**mce1F Mce-family protein Mce1F, Mycobacterium tuberculosis**

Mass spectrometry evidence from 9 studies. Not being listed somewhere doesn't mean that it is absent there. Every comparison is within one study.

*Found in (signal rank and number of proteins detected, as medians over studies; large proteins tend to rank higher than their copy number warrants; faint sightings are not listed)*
cultured cells [no. 410 of 2100 (9 studies, middle half 320 to 810)]

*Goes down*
acid stress pH 4.5 vs pH 6.5 — cell lysate of Mycobacterium tuberculosis clinical isolate S169 cultures — 1.6-fold (n=3)
streptomycin and telaprevir vs streptomycin alone — cell pellets of Mycobacterium tuberculosis cultures — 1.6-fold (n=3)